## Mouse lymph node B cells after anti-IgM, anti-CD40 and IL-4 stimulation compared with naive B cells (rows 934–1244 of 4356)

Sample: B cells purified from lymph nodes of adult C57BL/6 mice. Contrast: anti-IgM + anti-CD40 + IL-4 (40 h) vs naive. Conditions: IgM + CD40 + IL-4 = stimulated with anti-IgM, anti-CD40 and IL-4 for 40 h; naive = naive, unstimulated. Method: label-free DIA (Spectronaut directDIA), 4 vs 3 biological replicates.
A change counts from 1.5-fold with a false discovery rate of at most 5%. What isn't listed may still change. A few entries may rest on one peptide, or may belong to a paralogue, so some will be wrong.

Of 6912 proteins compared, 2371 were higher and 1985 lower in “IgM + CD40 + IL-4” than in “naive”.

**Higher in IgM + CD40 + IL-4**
- Tmem167a — 5.1-fold
- Ccdc97 — 5.1-fold
- Gid4 — 5.1-fold
- Yaf2 — 5.1-fold
- Morf4l2 — 5.1-fold
- Cbfa2t3 — 5-fold
- Tnfaip3 — 5-fold
- Znhit2 — 5-fold
- Atg2b — 5-fold
- Tcf25 — 5-fold
- Gfm1 — 5-fold
- Samd4b — 5-fold
- Cdc34 — 5-fold
- Cnnm3 — 4.9-fold
- Cdc123 — 4.9-fold
- Fasn — 4.9-fold
- Edem3 — 4.9-fold
- Hsd17b7 — 4.9-fold
- Kat14 — 4.9-fold
- Gk — 4.9-fold
- Orc4 — 4.9-fold
- Q91WE4 – UPF0729 protein C18orf32 homolog — 4.9-fold
- Nenf — 4.9-fold
- Pam16 — 4.8-fold
- Txn — 4.8-fold
- Rpl32 — 4.8-fold
- Irgm2 — 4.8-fold
- Shmt1 — 4.8-fold
- Jmjd6 — 4.8-fold
- Oxa1l — 4.8-fold
- Larp1 — 4.7-fold
- Pgk1 — 4.7-fold
- Uck2 — 4.7-fold
- Rab8b — 4.6-fold
- Abcc1 — 4.6-fold
- Tmem39b — 4.6-fold
- Asb6 — 4.6-fold
- Retreg1 — 4.6-fold
- Ankrd17 — 4.6-fold
- Srgap2 — 4.6-fold
- Syngr2 — 4.6-fold
- Nudc — 4.6-fold
- Aars2 — 4.6-fold
- Gspt2 — 4.6-fold
- Uba52 — 4.6-fold
- Impdh2 — 4.6-fold
- Traf4 — 4.6-fold
- Smim8 — 4.6-fold
- Plaat3 — 4.6-fold
- Naa25 — 4.6-fold
- St6galnac4 — 4.6-fold
- Eef1b — 4.6-fold
- Imp3 — 4.6-fold
- Nfx1 — 4.6-fold
- Bpnt2 — 4.6-fold
- Slc25a17 — 4.5-fold
- Rpl7 — 4.5-fold
- Dhx33 — 4.5-fold
- Cdk2ap1 — 4.5-fold
- Fam193b — 4.5-fold
- Srpk1 — 4.5-fold
- Mettl15 — 4.5-fold
- Gna11 — 4.5-fold
- Mutyh — 4.5-fold
- Faap100 — 4.5-fold
- Polr1b — 4.5-fold
- Coa3 — 4.5-fold
- Pelo — 4.5-fold
- Kif1b — 4.5-fold
- Ddx54 — 4.5-fold
- Clasp1 — 4.5-fold
- Phka2 — 4.5-fold
- Fam98a — 4.5-fold
- Nop2 — 4.5-fold
- Usp33 — 4.5-fold
- Csde1 — 4.4-fold
- Prmt6 — 4.4-fold
- Larp4b — 4.4-fold
- Polrmt — 4.4-fold
- Hbs1l — 4.4-fold
- Tfb1m — 4.4-fold
- Bola3 — 4.4-fold
- Slc31a1 — 4.4-fold
- Nsdhl — 4.4-fold
- E2f4 — 4.4-fold
- Ambra1 — 4.3-fold
- Cnot4 — 4.3-fold
- Ccnh — 4.3-fold
- Ppat — 4.3-fold
- Nek6 — 4.3-fold
- Gemin4 — 4.3-fold
- Sec22a — 4.3-fold
- Hdlbp — 4.3-fold
- Nab2 — 4.3-fold
- Cad — 4.3-fold
- Cox7c — 4.3-fold
- Lnpk — 4.2-fold
- Dnmt1 — 4.2-fold
- Ssr2 — 4.2-fold
- Rpl15 — 4.2-fold
- Mrps6 — 4.2-fold
- Tmem41b — 4.2-fold
- Gca — 4.2-fold
- Mrpl57 — 4.2-fold
- Rttn — 4.2-fold
- Maco1 — 4.2-fold
- Colgalt1 — 4.2-fold
- Herc2 — 4.2-fold
- Gphn — 4.2-fold
- Tmem259 — 4.2-fold
- Sac3d1 — 4.1-fold
- Cdc27 — 4.1-fold
- Mipep — 4.1-fold
- Nol11 — 4.1-fold
- Bnip3l — 4.1-fold
- Eif4a1 — 4.1-fold

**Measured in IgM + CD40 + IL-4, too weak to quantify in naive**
- Sgo2a — 4/4 replicates
- Per1 — 4/4 replicates
- Znf277 — 4/4 replicates
- Ift25 — 4/4 replicates
- Zranb3 — 4/4 replicates
- Dctd — 4/4 replicates
- Sgo1 — 4/4 replicates
- Clk1 — 4/4 replicates
- Cox11 — 4/4 replicates
- Mast2 — 4/4 replicates
- Nudt1 — 4/4 replicates
- Rai14 — 4/4 replicates
- Cramp1 — 4/4 replicates
- Ubxn2a — 4/4 replicates
- Myo19 — 4/4 replicates
- Rpp21 — 4/4 replicates
- Gpsm3 — 4/4 replicates
- Tyw3 — 4/4 replicates
- Cks1b — 4/4 replicates
- Slc30a9 — 4/4 replicates
- Mcm9 — 4/4 replicates
- Narf — 4/4 replicates
- Crybg3 — 4/4 replicates
- Jun — 4/4 replicates
- Vps37c — 4/4 replicates
- Cldnd1 — 4/4 replicates
- Atp13a3 — 4/4 replicates
- Adarb1 — 4/4 replicates
- Dcbld1 — 4/4 replicates
- Rbbp8 — 4/4 replicates
- Nbr1 — 4/4 replicates
- Brca2 — 4/4 replicates
- St7 — 4/4 replicates
- Fbxw7 — 4/4 replicates
- Fuca2 — 4/4 replicates
- Cd68 — 4/4 replicates
- Plxnd1 — 4/4 replicates
- Bhlhe40 — 4/4 replicates
- Egr1 — 4/4 replicates
- Lrrc8d — 4/4 replicates
- Alkbh8 — 4/4 replicates
- Ppfibp1 — 4/4 replicates
- Bcl2a1 — 4/4 replicates
- Zzz3 — 4/4 replicates
- Gzmb — 4/4 replicates
- Mettl5 — 4/4 replicates
- Ift140 — 4/4 replicates
- Rad51c — 4/4 replicates
- Shisa8 — 4/4 replicates
- Batf — 4/4 replicates
- Sumf1 — 4/4 replicates
- Uxs1 — 4/4 replicates
- Cep85 — 4/4 replicates
- Lztr1 — 4/4 replicates
- Arl6 — 4/4 replicates
- Tnfrsf18 — 4/4 replicates
- Trub2 — 4/4 replicates
- Fancg — 4/4 replicates
- Abi2 — 4/4 replicates
- Trim29 — 4/4 replicates
- E2f2 — 4/4 replicates
- Niban2 — 4/4 replicates
- Slc25a33 — 4/4 replicates
- Scarb1 — 4/4 replicates
- Wee1 — 4/4 replicates
- Smyd2 — 4/4 replicates
- Ncbp2as2 — 4/4 replicates
- Kif18a — 4/4 replicates
- Parvb — 4/4 replicates
- Haspin — 4/4 replicates
- Mis18a — 4/4 replicates
- Polh — 4/4 replicates
- Chmp1b2 — 4/4 replicates
- Cenpk — 4/4 replicates
- Hrob — 4/4 replicates
- Cenps — 4/4 replicates
- Pkmyt1 — 4/4 replicates
- S100pbp — 4/4 replicates
- Ska2 — 4/4 replicates

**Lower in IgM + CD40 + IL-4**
- Irf2bpl — 5.8-fold
- Pcyox1 — 5.8-fold
- Oasl1 — 5.8-fold
- Osbpl5 — 5.8-fold
- Adap1 — 5.7-fold
- Fmnl1 — 5.7-fold
- Wdfy2 — 5.7-fold
- Pcmtd1 — 5.7-fold
- Arsb — 5.7-fold
- Itih2 — 5.7-fold
- H1-4 — 5.7-fold
- Fgd2 — 5.6-fold
- Atp6v0c — 5.6-fold
- Cd2 — 5.6-fold
- Kif21b — 5.6-fold
- Hmgb3 — 5.6-fold
- Macroh2a1 — 5.6-fold
- Ap3m2 — 5.6-fold
- Srf — 5.6-fold
- Nin — 5.6-fold
- Camk1d — 5.5-fold
- Uckl1 — 5.5-fold
- Tmem63a — 5.5-fold
- Hsd17b11 — 5.5-fold
- Ctdsp1 — 5.5-fold
- Parp3 — 5.5-fold
- Dsp — 5.5-fold
- Eri1 — 5.4-fold
- Traf5 — 5.4-fold
- Zmynd11 — 5.4-fold
- Ighv3-6 — 5.4-fold
- Tbck — 5.4-fold
- Acss2 — 5.3-fold
- Sla — 5.3-fold
- Ankrd44 — 5.3-fold
- Mcoln1 — 5.3-fold
- Ferry3 — 5.3-fold
- Cobll1 — 5.3-fold
- Rab29 — 5.3-fold
- Dennd6a — 5.3-fold
- Plaur — 5.3-fold
- Idnk — 5.2-fold
- Zc3h3 — 5.2-fold
- Prr12 — 5.2-fold
- Lmnb2 — 5.2-fold
- Tomm40l — 5.2-fold
- Pfkfb4 — 5.2-fold
- Acyp1 — 5.2-fold
- Depdc5 — 5.2-fold
- Ddx59 — 5.1-fold
- Klhl36 — 5.1-fold
- Git2 — 5.1-fold
- Arhgap15 — 5.1-fold
- Map2k6 — 5.1-fold
- Mtnd5 — 5.1-fold
- Cryl1 — 5.1-fold
- Oas3 — 5.1-fold
- Alb — 5-fold
- Gimap1 — 5-fold
- Rassf5 — 5-fold
- Ubac2 — 5-fold
- Plekha1 — 5-fold
- Ap1s3 — 5-fold
- Blvrb — 5-fold
- Fn3krp — 5-fold
- Dapk3 — 5-fold
- Rhof — 5-fold
- Cant1 — 5-fold
- Bcl9l — 5-fold
- Ddah2 — 5-fold
- Limd2 — 5-fold
- Usb1 — 4.9-fold
- Rubcnl — 4.9-fold
- Pgm2 — 4.9-fold
- Prkd2 — 4.9-fold
- Pdcd4 — 4.9-fold
- Eef2k — 4.9-fold
- Thap1 — 4.9-fold
- Ctsh — 4.9-fold
- Ezr — 4.9-fold
- Tmppe — 4.9-fold
- Dusp15 — 4.9-fold
- Aldh2 — 4.8-fold
- Blk — 4.8-fold
- Pip4k2a — 4.8-fold
- Bicral — 4.8-fold
- Abhd17a — 4.8-fold
- Acaa2 — 4.8-fold
- Myo18a — 4.8-fold
- Parp1 — 4.7-fold
- Nme3 — 4.7-fold
- Dglucy — 4.7-fold
- Selenoh — 4.7-fold
- Stk10 — 4.7-fold
- Cenpa — 4.7-fold
- Fam32a — 4.7-fold
- Nudt15 — 4.6-fold
- Tgfbr2 — 4.6-fold
- Ahsg — 4.6-fold
- Zdhhc18 — 4.6-fold
- Arhgdib — 4.6-fold
- Sharpin — 4.6-fold
- Rmnd1 — 4.6-fold
- Ivd — 4.5-fold
- Trim59 — 4.5-fold
- Nedd4l — 4.5-fold
- Lmbrd1 — 4.5-fold
- Sfxn2 — 4.5-fold
- Foxj2 — 4.5-fold
- Vim — 4.5-fold
- Sirt7 — 4.5-fold
- Slamf1 — 4.5-fold
- Mterf2 — 4.4-fold
- Znf385a — 4.4-fold
- Rad9a — 4.4-fold
- P04940 – Ig kappa chain V-VI region NQ2-17.4.1 — 4.4-fold